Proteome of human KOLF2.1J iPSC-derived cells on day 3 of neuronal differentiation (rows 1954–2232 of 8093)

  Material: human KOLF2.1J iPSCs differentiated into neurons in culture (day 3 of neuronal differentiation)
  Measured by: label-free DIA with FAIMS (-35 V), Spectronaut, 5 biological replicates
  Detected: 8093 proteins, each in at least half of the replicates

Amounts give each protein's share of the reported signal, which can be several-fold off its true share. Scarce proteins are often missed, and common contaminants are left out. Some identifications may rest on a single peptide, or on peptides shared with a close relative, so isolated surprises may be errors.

rank,gene_name,amount (ppm)
1954,PRKAA1,79
1955,FBXO22,79
1956,ZFPL1,79
1957,WRNIP1,79
1958,DIS3,78
1959,TRIR,78
1960,NIT1,78
1961,GINS1,78
1962,AKAP13,78
1963,RGL2,78
1964,MRPS31,78
1965,MPRIP,78
1966,DVL2,78
1967,CDC42EP4,78
1968,PHC1,78
1969,TWF1,78
1970,VAV2,78
1971,MCTS1,78
1972,DCLK1,78
1973,RCE1,78
1974,PPIG,78
1975,PDK1,77
1976,KPNA3,77
1977,MRPL45,77
1978,PAPSS1,77
1979,DNAJC10,77
1980,ANKAR,77
1981,CWC27,77
1982,ELMOD2,77
1983,MRPS7,77
1984,PDXP,77
1985,SPNS1,77
1986,MICALL1,77
1987,COPS7B,77
1988,SIN3A,77
1989,ASCC3,77
1990,GOLGA7,77
1991,ARIH2,77
1992,INTS4,77
1993,PITRM1,77
1994,NOL9,77
1995,JAM3,77
1996,SENP3,77
1997,EEA1,77
1998,NUDT16L1,76
1999,DAP3,76
2000,PNPT1,76
2001,FGFR2,76
2002,TUBGCP2,76
2003,HECTD1,76
2004,ZC3H4,76
2005,DHX16,76
2006,DHX57,76
2007,RNF20,76
2008,NEFM,76
2009,PPID,76
2010,SAP130,76
2011,NME3,76
2012,SUPT4H1,76
2013,RABGGTA,76
2014,MRPL14,76
2015,CSRP1,76
2016,AAK1,76
2017,HIKESHI,76
2018,XAB2,76
2019,SYNE2,76
2020,STT3A,76
2021,MRPL55,76
2022,TMEM128,76
2023,PBK,75
2024,NDC1,75
2025,CHTF18,75
2026,POLR1E,75
2027,PRXL2A,75
2028,NDUFA10,75
2029,NCK2,75
2030,NUSAP1,75
2031,TARS2,75
2032,SFRP1,75
2033,CTNNBL1,75
2034,ACAD9,75
2035,HDAC1,75
2036,AKAP8L,75
2037,SRP19,75
2038,GSS,75
2039,NXF1,75
2040,STK25,75
2041,SEC61G,74
2042,DDX49,74
2043,DNAAF5,74
2044,SDF2,74
2045,ABHD12,74
2046,GTF3C3,74
2047,TP53I11,74
2048,CLASP2,74
2049,CBS,74
2050,KIFC1,74
2051,RIDA,73
2052,ARHGEF11,73
2053,VASP,73
2054,PSMB2,73
2055,TECPR1,73
2056,TPD52L2,73
2057,TIAL1,73
2058,TRIM26,73
2059,PALM2AKAP2,73
2060,HIP1,73
2061,AIDA,73
2062,MAP4K5,73
2063,CHEK1,73
2064,TBL2,73
2065,SNX33,73
2066,WDR82,73
2067,LARP4B,73
2068,LRPAP1,73
2069,WDFY1,72
2070,WIPI1,72
2071,SOD2,72
2072,LRRC40,72
2073,PDLIM4,72
2074,POLR1A,72
2075,ALPL,72
2076,MVB12A,72
2077,ITSN1,72
2078,GGCX,72
2079,RALB,72
2080,TERF2,72
2081,NOC4L,72
2082,MIA3,72
2083,CDC123,72
2084,HMG20A,72
2085,UBE2V2,72
2086,TBL1XR1,72
2087,INTS13,72
2088,HARS1,72
2089,RFC5,72
2090,CDK4,71
2091,CD2BP2,71
2092,POLR2E,71
2093,RPS9,71
2094,RPS26,71
2095,VANGL2,71
2096,XPC,71
2097,CCDC14,71
2098,TRMT5,71
2099,DBT,71
2100,CHERP,71
2101,RBM34,71
2102,SELENOI,71
2103,RTRAF,71
2104,WDR43,71
2105,PIP4K2B,71
2106,NOB1,71
2107,NAGA,71
2108,PPP1CB,71
2109,DNM3,71
2110,RPS27,71
2111,TDG,70
2112,EP400,70
2113,MYL6B,70
2114,TLN2,70
2115,ING1,70
2116,RPRD2,70
2117,DDRGK1,70
2118,LRRC8A,70
2119,HTATSF1,70
2120,FANCD2,70
2121,SMAD1,70
2122,SMC6,70
2123,BCKDHB,70
2124,TMTC3,70
2125,SNX18,70
2126,KMT2A,70
2127,ROBO1,70
2128,ILKAP,70
2129,PPM1A,69
2130,ASPH,69
2131,MCCC2,69
2132,IGDCC3,69
2133,AFAP1,69
2134,CCDC25,69
2135,SNRPD2,69
2136,STBD1,69
2137,PPP1R8,69
2138,ORC2,69
2139,MINDY3,69
2140,SQLE,69
2141,MED16,69
2142,DENR,69
2143,LENG8,69
2144,RECQL,69
2145,KSR1,69
2146,C11orf98,69
2147,NME1,69
2148,VPS4A,69
2149,EMC7,69
2150,CNOT2,69
2151,HSPA1L,68
2152,KIAA2013,68
2153,DHX40,68
2154,CBX2,68
2155,FCF1,68
2156,RPRD1A,68
2157,PSPH,68
2158,NCAPH,68
2159,UBE2R2,68
2160,UBQLN1,68
2161,UBE2M,68
2162,AP3S1,68
2163,SHF,68
2164,TMCO1,68
2165,ALKBH5,68
2166,SSR4,68
2167,CWC22,68
2168,PHF24,68
2169,COX4I1,68
2170,SGPL1,68
2171,NELFCD,68
2172,NIF3L1,67
2173,LYRM7,67
2174,PDPK1,67
2175,TICAM2,67
2176,RAVER1,67
2177,NAA15,67
2178,MON2,67
2179,VPS16,67
2180,COX5B,67
2181,YARS2,67
2182,SH3GLB1,67
2183,PSAP,67
2184,WDR74,67
2185,GCAT,67
2186,PRPF38A,67
2187,REEP5,67
2188,UBE2Q1,67
2189,THUMPD3,67
2190,EIF2B3,67
2191,CNOT7,67
2192,PRPF39,67
2193,MRPL44,67
2194,TNPO2,67
2195,LIG1,66
2196,PQBP1,66
2197,DDB2,66
2198,POLR3F,66
2199,DLG3,66
2200,RABGAP1,66
2201,TATDN1,66
2202,ADI1,66
2203,PRRC2A,66
2204,SCAMP4,66
2205,ATG7,66
2206,TDP1,66
2207,RBM27,66
2208,TPMT,66
2209,WAPL,66
2210,TRAPPC2L,66
2211,PPP2CB,66
2212,AMPH,66
2213,CUL5,66
2214,ARHGEF7,66
2215,EIPR1,66
2216,ATP2C1,66
2217,LEMD2,66
2218,FUBP3,66
2219,PPIL2,65
2220,FBXO7,65
2221,SAP30BP,65
2222,MBOAT7,65
2223,ELOA,65
2224,SEC24B,65
2225,POP1,65
2226,GLO1,65
2227,RPAP1,65
2228,CCDC167,65
2229,IVD,65
2230,MRPL32,65
2231,NRF1,65
2232,GIGYF2,65